== CTSB Cathepsin B, Gallus gallus [P43233] ==

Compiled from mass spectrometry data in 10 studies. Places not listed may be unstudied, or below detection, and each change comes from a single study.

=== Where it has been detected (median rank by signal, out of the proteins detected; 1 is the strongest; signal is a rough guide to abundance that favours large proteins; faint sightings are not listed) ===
- bursa of Fabricius (Gallus gallus with Reticuloendotheliosis virus) [#390 of 5600 (1 study)]
- liver [#390 of 5300 (1 study)]
- egg tooth [#240 of 1400 (1 study)]
- embryonic fibroblasts [#400 of 2300 (1 study)]
- upper beak epithelium [#340 of 1500 (1 study)]
- brain [#1100 of 6300 (1 study)]
- blood plasma [#420 of 660 (1 study)]
- breast muscle [#820 of 1300 (1 study)]
- chondrogenic micromass culture [#2500 of 5900 (1 study)]
- DT40 cells [#3900 of 6100 (1 study)]

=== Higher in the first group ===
- chondrogenic micromass cultures from chicken embryonic limb bud chondroprogenitor cells; day 15 vs day 1 of chondrogenic culture: 8.5-fold (n=3)
- chondrogenic micromass cultures from chicken embryonic limb bud chondroprogenitor cells; day 6 vs day 1 of chondrogenic culture: 4.3-fold (n=3)

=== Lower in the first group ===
- blood plasma of Ross 308 broiler chickens; resilient vs susceptible birds, 48 h after H7N1 HPAIV infection: 5.5-fold (n=2)

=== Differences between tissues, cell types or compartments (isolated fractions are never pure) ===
- Gallus gallus embryo cells; migrasomes (collagen) vs cell body: 1.7-fold higher (n=3)